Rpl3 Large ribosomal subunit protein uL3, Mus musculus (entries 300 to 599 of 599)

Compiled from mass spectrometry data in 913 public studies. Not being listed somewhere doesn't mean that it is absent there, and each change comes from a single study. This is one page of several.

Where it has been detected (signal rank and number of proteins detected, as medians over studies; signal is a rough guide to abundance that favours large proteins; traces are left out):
hippocampus	no. 700 of 4100 (45 studies, middle half 610 to 930)
mixed forebrain culture	no. 650 of 3300 (1 study)
PMJ2-R cells	no. 220 of 370 (1 study)
podocytes	no. 850 of 5500 (2 studies, 230 to 1500)
aortic root	no. 570 of 2400 (1 study)
visceral adipose tissue	no. 920 of 6300 (2 studies, 600 to 1200)
sperm	no. 760 of 4200 (3 studies, 680 to 810)
hippocampal slice culture	no. 500 of 1800 (1 study)
spinal cord	no. 680 of 3300 (5 studies, 390 to 890)
aorta	no. 720 of 3600 (5 studies, 650 to 1200)
striatum	no. 860 of 4900 (10 studies, middle half 700 to 990)
primary hepatocytes	no. 870 of 4900 (2 studies, 570 to 1200)
soleus muscle	no. 850 of 4800 (5 studies, 640 to 2700)
lacrimal gland	no. 480 of 1500 (1 study)
heart endothelial cells	no. 370 of 820 (1 study)
medial prefrontal cortex	no. 630 of 2400 (1 study)
glomeruli	no. 1300 of 9700 (1 study)
cornea	no. 410 of 1000 (2 studies, 380 to 440)
sciatic nerve	no. 1100 of 6400 (5 studies, 580 to 1200)
extensor digitorum longus muscle	no. 770 of 3400 (2 studies, 750 to 790)
ventral tegmental area	no. 780 of 3200 (1 study)
metaphase II oocytes	no. 570 of 1600 (1 study)
subcutaneous adipose tissue	no. 1100 of 6200 (2 studies, 1000 to 1200)
intestinal villus	no. 460 of 1000 (1 study)
hypothalamus	no. 1000 of 5000 (8 studies, middle half 760 to 1400)
dentate gyrus	no. 910 of 3800 (2 studies, 630 to 1200)
skeletal muscle endothelial cells	no. 430 of 810 (1 study)
intestinal smooth muscle	no. 470 of 960 (1 study)
heart	no. 930 of 3700 (31 studies, middle half 580 to 1500)
cortex	no. 780 of 2500 (3 studies, 650 to 870)
right ventricle	no. 1100 of 4900 (3 studies, 770 to 1700)
saliva	no. 820 of 2700 (1 study)
flexor digitorum brevis muscle	no. 660 of 1700 (1 study)
skeletal muscle	no. 970 of 3500 (10 studies, middle half 700 to 1500)
ventral mesencephalon	no. 630 of 1500 (1 study)
left ventricle	no. 1200 of 4800 (5 studies, 720 to 2100)
astrocytes	no. 1400 of 6800 (2 studies, 1300 to 1500)
caudate putamen	no. 650 of 1500 (1 study)
tibialis anterior muscle	no. 760 of 2000 (3 studies, 540 to 1400)
medial forebrain bundle	no. 660 of 1500 (1 study)
gastrocnemius muscle	no. 900 of 2700 (3 studies, 600 to 3400)
full-grown oocytes	no. 1000 of 3200 (2 studies, 630 to 1400)
middle cerebral artery	no. 580 of 1100 (1 study)
1-cell embryo	no. 800 of 2000 (2 studies, 720 to 880)
germinal vesicle oocytes	no. 1100 of 3800 (2 studies, 780 to 1400)
blood plasma	no. 720 of 1600 (2 studies, 500 to 930)
2-cell embryo	no. 870 of 2200 (1 study)
dorsal root ganglion macrophages	no. 800 of 1900 (1 study)
gonadal white adipose tissue	no. 600 of 1000 (1 study)
superior mesenteric artery	no. 940 of 2400 (1 study)
muscle	no. 1200 of 3500 (2 studies, 1000 to 1300)
trachea	no. 690 of 1100 (1 study)
cone photoreceptors	no. 710 of 1100 (1 study)
cerebrospinal fluid	no. 1100 of 2800 (1 study)
cochlea	no. 810 of 1300 (1 study)
heart infarct border zone	no. 1300 of 2900 (1 study)
triceps brachii muscle	no. 1200 of 2000 (1 study)
urine	no. 1200 of 2000 (1 study)
nucleus accumbens	no. 1200 of 1900 (3 studies, 660 to 1800)
midbrain	no. 2100 of 5100 (1 study)
peripheral nerve	no. 1600 of 2900 (1 study)
hippocampal graft (Homo sapiens with Mus musculus)	no. 3500 of 7600 (1 study)
quadriceps muscle	no. 2800 of 4700 (2 studies, 2400 to 3200)

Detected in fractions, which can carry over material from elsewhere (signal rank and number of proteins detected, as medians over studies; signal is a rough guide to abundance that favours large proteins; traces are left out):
embryonic tissues, ribosomes	no. 1 of 570 (1 study)
embryonic stem cells, ribosome pellet	no. 3 of 730 (1 study)
embryonic stem cells, ribosome-associated proteins	no. 3 of 730 (1 study)
neocortex, 80S ribosomes	no. 6 of 2200 (1 study)
induced regulatory T cells, cell surface	no. 15 of 2400 (1 study)
macrophages, ribosomes	no. 12 of 1400 (1 study)
J774 macrophages, light membranes	no. 19 of 3100 (1 study)
neocortex, polysomes	no. 16 of 2000 (1 study)
MC3T3-E1 cells, matrix vesicles	no. 15 of 1600 (1 study)
testis, 80S ribosomes	no. 14 of 1400 (1 study)
B16-F10 cells, protein aggregates	no. 19 of 1400 (1 study)
pluripotent stem cells, chromatin	no. 59 of 5600 (1 study)
embryonic stem cells, mitotic chromosomes	no. 47 of 3100 (1 study)
GT1-7 cells, mitochondria	no. 56 of 3400 (1 study)
leptotene/zygotene spermatocytes, chromatin	no. 49 of 1700 (1 study)
brain, ribosomes	no. 23 of 340 (1 study)
kidney, ribosomes	no. 23 of 310 (1 study)
embryonic stem cells, cytosol	no. 79 of 3300 (1 study)
liver, ribosomes	no. 23 of 280 (1 study)
MH-S cells, extracellular vesicles	no. 92 of 4300 (1 study)
forebrain, ribosome-enriched fraction	no. 29 of 400 (1 study)
GT1-7 cells, light organelle pellet	no. 88 of 3500 (1 study)
stem cells, chromatin	no. 100 of 4300 (1 study)
brain, extracellular vesicles	no. 79 of 2300 (2 studies, 42 to 120)
embryonic stem cells, nucleus	no. 120 of 4200 (3 studies, 66 to 180)
adipocytes, extracellular vesicles	no. 80 of 1800 (1 study)
brain, RNA-bound proteins (XRNAX)	no. 50 of 670 (1 study)
bone marrow, cytoplasm	no. 170 of 7300 (1 study)
T-cell blasts, exosomes	no. 110 of 3100 (1 study)
frontal cortex, synaptosomes	no. 110 of 3000 (1 study)
RAW264.7 cells, exosomes	no. 58 of 790 (1 study)
liver, nucleus	no. 110 of 2800 (1 study)
cytotoxic T cells, culture medium	no. 67 of 1000 (1 study)
lens, membranes	no. 39 of 330 (1 study)
C2C12 cells, cytoplasm	no. 180 of 6900 (1 study)
liver, nuclear extract	no. 190 of 6500 (1 study)
brain, nucleus	no. 130 of 3100 (1 study)
cytotoxic T cells, extracellular vesicles	no. 95 of 1500 (1 study)
4T1 cells, small extracellular vesicles	no. 140 of 3300 (2 studies, 130 to 160)
heart, decellularized extracellular matrix	no. 130 of 2600 (1 study)
dermal microvascular endothelial cells, extracellular vesicles	no. 150 of 3300 (1 study)
mesothelial cells, membranes	no. 200 of 6000 (1 study)
primary hepatocytes, insoluble fraction	no. 120 of 2200 (1 study)
thymus, ribosomes	no. 41 of 230 (1 study)
embryonic fibroblasts, membranes	no. 170 of 3700 (1 study)
4T1 cells, extracellular vesicles	no. 94 of 1100 (1 study)
spinal cord, insoluble fraction	no. 180 of 3800 (1 study)
RAW264.7 osteoclast-like cells, extracellular vesicles	no. 71 of 610 (1 study)
mesothelial cells, cytosol	no. 190 of 4200 (1 study)
hepatic stellate cells, cytosol	no. 160 of 3100 (1 study)
small intestinal epithelial cells, cytosol	no. 210 of 4900 (1 study)
brain, pericentric heterochromatin	no. 160 of 2800 (1 study)
bone marrow neutrophils, neutrophil extracellular traps	no. 210 of 4600 (1 study)
K7M2 cells, extracellular vesicles	no. 83 of 700 (1 study)
liver, post-nuclear supernatant	no. 200 of 3800 (1 study)
retina photoreceptor segments, photoreceptor segments	no. 180 of 3000 (1 study)
pachytene/diplotene/diakinesis spermatocytes, chromatin	no. 150 of 2000 (1 study)
bone marrow-derived dendritic cells, phagosomes	no. 160 of 2300 (1 study)
embryonic fibroblasts, chromatin gradient fraction 2	no. 150 of 1900 (1 study)
splenic dendritic cells, intracellular compartment	no. 130 of 1500 (1 study)
pancreas, extracellular matrix	no. 52 of 200 (1 study)
C2C12 myotubes, culture medium	no. 130 of 1200 (1 study)
bone marrow, membranes	no. 340 of 8500 (1 study)
small intestinal epithelial cells, membranes	no. 300 of 6400 (1 study)
cortical neuron soma, soma	no. 290 of 5800 (1 study)
E0771 LM2 cells, plasma membrane	no. 220 of 3300 (1 study)
intestine, integral membranes	no. 170 of 1900 (1 study)
inferior colliculus, synaptosome-enriched P2 fraction	no. 270 of 4700 (1 study)
RAW264.7 cells, extracellular vesicles	no. 120 of 930 (1 study)
pancreas, extracellular matrix-enriched fraction	no. 140 of 1200 (1 study)
heart left ventricle, soluble fraction	no. 260 of 3800 (1 study)
cancer-associated fibroblasts, culture medium	no. 250 of 3400 (1 study)
cerebral cortex, cytosol	no. 390 of 8200 (1 study)
hepatic stellate cells, membranes	no. 270 of 3900 (1 study)
embryonic stem cells, chromatin	no. 260 of 3400 (6 studies, 140 to 440)
bronchoalveolar lavage fluid, extracellular vesicles	no. 82 of 330 (1 study)
Neuro-2a cells, soluble fraction	no. 170 of 1300 (1 study)
epiblast stem cells, chromatin	no. 300 of 4000 (1 study)
cerebral cortex, synaptic fraction	no. 190 of 1700 (1 study)
lung, nuclear extract	no. 410 of 7400 (1 study)
retina, membranes	no. 250 of 2600 (2 studies, 190 to 310)
hepatocytes, culture medium	no. 180 of 1400 (1 study)
brain microvessels, microvascular fragments	no. 470 of 9100 (1 study)
bone marrow neutrophils, neutrophil extracellular traps (Mus musculus with SFTS virus)	no. 320 of 4200 (1 study)
kidney, nuclear extract	no. 420 of 7200 (1 study)
T-cell blasts, T-cell immunological synaptosomes	no. 280 of 3300 (1 study)
brown adipose tissue, mitochondria	no. 260 of 2700 (2 studies, 190 to 340)
liver, pericentric heterochromatin	no. 230 of 2100 (1 study)
iKras PDAC cells, OOPS organic phase	no. 260 of 2600 (1 study)
embryonic fibroblasts, chromatin gradient fraction 3	no. 160 of 990 (1 study)
brain endothelial cells, culture medium	no. 240 of 2000 (1 study)
pancreas, soluble fraction	no. 340 of 4000 (1 study)
hippocampus, cytosol	no. 480 of 7800 (1 study)
liver, cytoplasm	no. 450 of 6600 (1 study)
intestinal organoids, mitochondria	no. 290 of 2700 (1 study)
prostate dorsolateral lobe, extracellular matrix	no. 190 of 1200 (1 study)
embryonic stem cells, nuclear extract	no. 320 of 3200 (2 studies, 260 to 380)
retina outer nuclear layer, outer nuclear layer	no. 320 of 3200 (1 study)
primary myoblasts, cytoplasm	no. 360 of 3800 (1 study)
B16-F1 cells, extracellular vesicles	no. 230 of 1500 (1 study)
cultured cancer cell lines, extracellular vesicles	no. 220 of 1400 (1 study)
embryonic fibroblasts, chromatin gradient fraction 4	no. 260 of 1900 (1 study)
SCLC cells, extracellular vesicles	no. 300 of 2300 (1 study)
early differentiated embryonic stem cells, chromatin	no. 400 of 4200 (1 study)
B16-F10 cells, extracellular vesicles	no. 240 of 1400 (2 studies, 210 to 260)
skeletal muscle, soluble fraction	no. 360 of 3100 (1 study)
hippocampus, autophagic vesicles	no. 280 of 1800 (1 study)
liver, mitochondria	no. 310 of 2100 (6 studies, 210 to 410)
liver, membranes	no. 400 of 3500 (1 study)
C2C12 cells, nucleus	no. 530 of 5800 (1 study)
B16-F1R2 cells, extracellular vesicles	no. 270 of 1500 (1 study)
urinary bladder, integral membranes	no. 320 of 1800 (1 study)
embryonic fibroblasts, cytoplasm	no. 340 of 2000 (1 study)
forebrain excitatory neurons, nucleus	no. 360 of 2100 (1 study)
embryonic stem cells, acid-extracted histones	no. 270 of 1200 (1 study)
8661 pancreatic cancer cells, culture medium	no. 400 of 2600 (1 study)
brain, membranes	no. 500 of 3900 (3 studies, 260 to 630)
brown adipocytes, mitochondria	no. 460 of 3200 (1 study)
bone marrow c-Kit+ cells, culture medium	no. 260 of 1000 (1 study)
bone marrow-derived macrophages, culture medium	no. 280 of 1200 (1 study)
tail tendon, soluble fraction	no. 420 of 2600 (1 study)
cerebral cortex, synaptosomes	no. 660 of 6400 (2 studies, 510 to 820)
splenic dendritic cells, plasma membrane	no. 310 of 1400 (1 study)
tail tendon, high salt/SDS extract	no. 290 of 1100 (1 study)
cortical neurons, membranes	no. 400 of 1900 (1 study)
RAW264.7 cells, phagosomes	no. 490 of 2800 (1 study)
iKras PDAC cells, RNA-bound proteins (OOPS interface)	no. 440 of 2200 (1 study)
heart, mitochondria	no. 400 of 1700 (1 study)
hippocampus, synaptosomes	no. 680 of 4800 (3 studies, 550 to 720)
placenta, extracellular vesicles	no. 340 of 1200 (1 study)
hippocampus, soluble fraction	no. 380 of 1500 (1 study)
lung, integral membranes	no. 460 of 2200 (1 study)
9091 pancreatic cancer cells, culture medium	no. 520 of 2700 (1 study)
prefrontal cortex, synaptic membranes	no. 570 of 3100 (1 study)
cerebellum, synaptic membranes	no. 590 of 3000 (1 study)
hippocampus, synaptic membranes	no. 600 of 2900 (1 study)
brain, synaptic vesicles	no. 690 of 3100 (1 study)
spleen, integral membranes	no. 580 of 2200 (1 study)
cerebral cortex, synaptoneurosomes	no. 1200 of 8600 (1 study)
brain endothelial cells, extracellular vesicles	no. 880 of 4900 (1 study)
striatum, synaptic membranes	no. 690 of 3000 (1 study)
gonadal white adipocytes, culture medium	no. 1100 of 6900 (1 study)
cortical cultures, culture medium	no. 700 of 2500 (1 study)
cortical cultures, culture medium (Mus musculus with Human alphaherpesvirus 1)	no. 750 of 2600 (1 study)
lung, extracellular vesicles	no. 890 of 3600 (1 study)
brain and spinal cord, myelin	no. 990 of 4400 (1 study)
heart, membranes	no. 960 of 3800 (2 studies, 680 to 1200)
striatum, synaptosomes	no. 1400 of 7800 (1 study)
astrocytes, culture medium	no. 1000 of 3400 (1 study)

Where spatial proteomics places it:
ribosome	kidney, liver

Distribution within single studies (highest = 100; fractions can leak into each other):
blastocyst 100, morula 35, germinal vesicle oocytes 18, metaphase II oocytes 14, down to 4-cell embryo 4
left atrium 100, right atrium 89, left ventricle 44, right ventricle 42
liver 100, kidney 53, brain 30
intestinal crypt (Paneth cell-enriched) 100, intestinal villus 29, intestinal smooth muscle 25
thymus 100, spleen 72, lung 32, kidney 18
blastocyst 100, morula 57, 8-cell embryo 40, MII oocytes 29, down to late 2-cell embryo 19
liver 100, kidney 54, brain 35
bone marrow 100, spleen 93, liver 85, small intestine 75, down to skeletal muscle 6
dorsal root ganglion 100, paw skin 64, dorsal spinal cord 31, sciatic nerve 21
fractions of neural stem cells: cytosol 100, whole 57, nucleus 16
fractions of 4T1 cells: small extracellular vesicles 100, 2800 g pellet 67, large extracellular vesicles 64, blebbisomes 14, down to motile vesicles 3

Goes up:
mouse oocytes and preimplantation embryos; 8-cell embryo vs 4-cell embryo: 2x (n=3)
aorta arch of adult male Ldlr-/- mice; high-fat diet vs normal chow diet: 1.7x (n=5)
aorta of Ldlr-deficient mice; high-fat diet vs regular chow diet, 6 months: 2x (n=4)
primary B cells from mouse lymph nodes, activated in culture; LPS + IL-4 stimulation vs naive: 1.9x (n=3)
primary B cells from mouse lymph nodes; activated vs naive: 2.1x (n=3)
CD19+ B cells sorted from lymph nodes of adult C57BL/6 mice; LPS and IL-4 (24 h) vs naive: 2.2x (n=3)
B cells purified from lymph nodes of adult C57BL/6 mice; anti-CD40 + IL-4 (40 h) vs naive: 2.3x (n=3)
B cells purified from lymph nodes of adult C57BL/6 mice; anti-IgM (40 h) vs naive: 2.3x (n=3)
B cells purified from lymph nodes of adult C57BL/6 mice; anti-IgM + anti-CD40 (40 h) vs naive: 2.4x (n=3)
B cells purified from lymph nodes of adult C57BL/6 mice; anti-IgM + anti-CD40 + IL-4 (40 h) vs naive: 2.5x (n=3)
B cells purified from lymph nodes of adult C57BL/6 mice; anti-IgM + IL-4 (40 h) vs naive: 2.4x (n=3)
blastocysts from C57BL/6J female x PWK/PhJ male mice, cultured in vitro from 8-cell embryos vs full-grown oocytes of C57BL/6J female mice; blastocyst vs full-grown oocyte: 4.5x (n=2)
naive CD4 T cells sorted from lymph nodes of mice; 24 h anti-CD3/CD28 activation vs resting, wild type: 1.7x (n=3)
CD8+ T cells from wild-type mice; CD3/CD28 stimulation for 48 h vs not stimulated, Foxk1 knockout: 1.7x (n=4)
cochleae of male BALB/c mice vs cochleae of adult male BALB/c mice; neonatal vs normal-hearing adult: 3x (n=3)
ribosome-associated proteins enriched by RAPIDASH from mouse E14 embryonic stem cells vs ribosome-containing sucrose cushion pellet from mouse E14 embryonic stem cells; RAPIDASH eluate vs sucrose cushion pellet: 1.6x (n=3)
gastrocnemius muscle of adult male mice; COX10 knockout vs wild type: 1.7x (n=3)
medium conditioned for 24 h by gonadal white adipose tissue adipocytes from high-fat-diet-fed mice; medium from Atg7 knockout adipocytes vs medium from wild type adipocytes, both on high-fat diet: 1.7x (n=4)
hearts of 26-day-old Bud23 fl/fl mice; Bud23 knockout (Mck-Cre) vs Cre-negative littermate control: 2.5x (n=3)
heart tissue of mice; heterozygous Chchd10 mutant knock-in vs wild type: 2.4x (n=4)
heart of young mice; cardiac-specific Cox10 knockout vs wild type: 1.7x (n=5)
hearts of mice; AAV wild-type Rbm20 vs PBS, in wild-type mice: 1.7x (n=4)
NP-40 soluble fraction of left ventricles of 14-17 week old mice; Rbm20 P635L knock-in vs wild type: 1.5x (n=6)
NP-40 soluble fraction of left ventricles of 14-17 week old mice; Rbm20 R636Q knock-in vs wild type: 1.4x (n=6)
intestinal epithelial cells isolated from the colon of mice; wild-type Citrobacter rodentium infection vs uninfected: 1.4x (n=2)
cultured primary mouse mast cells; IgE, IL-4 and IL-33 vs untreated: 1.6x (n=4)
CD11b-positive microglia isolated from cerebrum of mice; APP NL-G-F knock-in vs wild type, 12 months old: 1.7x (n=3)
oocyte-like cells (mini-oocytes) induced in culture from mouse embryonic stem cells vs fully grown oocytes collected from ovaries of mice; 4F mini-oocytes (day 21) vs in vivo fully grown oocytes: 3.4x (n=3)
oocyte-like cells (mini-oocytes) induced in culture from mouse embryonic stem cells vs fully grown oocytes collected from ovaries of mice; 8F mini-oocytes (day 21) vs in vivo fully grown oocytes: 3.7x (n=3)
naive CD4+ T cells purified from spleens of mice; 24 h activation with anti-CD3/CD28 vs resting, young mice: 2x (n=3)
serum-free conditioned medium of mouse RAW264.7 macrophage cells; DMXAA (4 h) vs DMSO: 2.2x (n=3)
right ventricle of mice; Pkp2 conditional knockout vs control: 1.8x (n=5)
right ventricle of adult mice; high-fat diet, L-NAME and chronic hypoxia vs standard chow diet: 1.5x (n=4)

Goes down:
conditioned medium (secretome) of cultured wild-type mouse bone marrow-derived macrophages; M1 polarisation vs M0, wild-type macrophages: 2x (n=4)
brain of C57BL/6J mice; 4 weeks vs 1 week of age: 1.9x (n=9)
brown adipose tissue of mice; 12 weeks high-fat diet vs chow diet, in wild type: 1.3x (n=4)
cultured mouse cells with mutant ZNG1 vs cultured mouse cells with wild-type ZNG1; ZNG1 mutant vs wild type, both with Beng50: 1.7x (n=4)
chromatin purified by SPACE from 46C mouse embryonic stem cells; 2i + LIF medium vs serum + LIF medium: 1.5x (n=2)
epididymal visceral white adipose tissue of mice; 8 weeks high-fat diet vs 8 weeks regular chow: 3.2x (n=5)
ultrapure mitochondria isolated from hearts of 17-week-old mice; Ssbp1 knockout vs control: 1.5x (n=5)
neutrophils differentiated from mouse Hoxb8 cells for 4 days vs mouse Hoxb8 cell-derived progenitors, before differentiation; day 4 neutrophils vs day 0 progenitors, control cells: 1.5x (n=3)
whole lenses of postnatal day 1 C57BL/6J mice; K6W-Ub transgenic vs wild type, at postnatal day 1: 1.4x (n=3)
cytoplasmic fraction of livers from 3-month-old C57BL/6 mice; hepatocyte-specific Atg7 knockout vs control: 1.6x
liver of mice; high-fat diet vs normal chow diet: 1.6x (n=8)
matrix vesicles isolated from extracellular matrix of MC3T3-E1 mouse osteoblast cultures; day 21 vs day 7 of osteogenic differentiation: 4.3x (n=3)
neocortex lysate of CD-1 mice; E15.5 vs E14: 1.7x (n=3)
triceps muscle of mice; exercise training vs sedentary: 1.5x (n=5)

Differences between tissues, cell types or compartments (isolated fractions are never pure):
extracellular vesicles from mouse 4T1 breast cancer cells; MoVes vs small EVs: 33x lower (n=3)
extracellular vesicles from mouse 4T1 breast cancer cells; MoVes vs large EVs: 27x lower (n=3)
Mus musculus; brain capillary fraction vs whole brain lysate: 1.7x higher (n=4)
Mus musculus; isolated brain endothelial cells vs full brain tissue: 1.5x higher (n=4)
Mus musculus; dorsal spinal cord vs dorsal root ganglia: 3.1x lower (n=6)
laser-capture microdissected regions of mouse small intestine; crypt region (Paneth cell-enriched) vs villi: 3.3x higher (n=3)
laser-capture microdissected regions of mouse small intestine; crypt region (Paneth cell-enriched) vs smooth muscle: 3.9x higher (n=3)
Mus musculus; kidney vs brain: 1.8x higher (n=2)
Mus musculus; kidney vs brain: 1.5x higher (n=2)
Mus musculus nuclear extract; kidney vs liver, ZT4: 1.8x lower (n=3)
Mus musculus nuclear extract; kidney vs liver, ZT7: 3.6x lower (n=3)
heart tissue of mice; left atrium vs left ventricle: 2.2x higher (n=3)
Mus musculus; liver vs brain: 3.4x higher (n=2)
Mus musculus; liver vs brain: 2.8x higher (n=2)
Mus musculus; lung vs kidney: 1.6x higher (n=3)
Mus musculus membranes; lung vs liver: 3.1x lower (n=3)
Mus musculus nuclear extract; lung vs liver, ZT7: 7.2x lower (n=3)
mouse neural stem cells; nucleus vs whole cell input: 3.5x lower (n=4)
mouse neural stem cells; nucleus vs cytosol: 6.3x lower (n=4)
Mus musculus; preCFU-E vs preMegE, both wild type: 1.6x higher (n=3)
Mus musculus; outer nuclear layer vs photoreceptor segments, in control mice: 2.2x lower (n=6)
heart tissue of mice; right atrium vs right ventricle: 2.1x higher (n=3)
Mus musculus T-cell blasts; TIS vs parental cell lysate: 1.9x lower (n=3)
Mus musculus T-cell blasts; exosomes vs parental cell lysate: 2.4x higher (n=3)

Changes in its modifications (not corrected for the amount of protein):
S13 phosphorylation (P27659): quiescent primary lung fibroblasts from mice, grown to confluence in culture; 32 °C vs 37 °C, both in 350 mOsm/l medium: 2.8x lower (n=2)
S13 phosphorylation (P27659): mouse NIH3T3 cell clones stably expressing human Erk1; BVD-523 vs no inhibitor, wild-type Erk1, day 3: 5.1x higher (n=3)
S13 phosphorylation (P27659): mouse NIH3T3 cell clones stably expressing human Erk1; BVD-523 vs no inhibitor, Erk1 R84S, day 3: 6.5x higher (n=3)
S304 phosphorylation (P27659): mouse Ba/F3 pro-B cells expressing JAK2; JAK2 V617F vs wild-type JAK2, both untreated: 1.6x higher (n=4)
Y307 phosphotyrosine (P27659): mouse NMuMG mammary epithelial cells stably expressing the indicated construct; Fgfr2 lacking exon 18 vs full-length Fgfr2: 2.9x lower (n=3)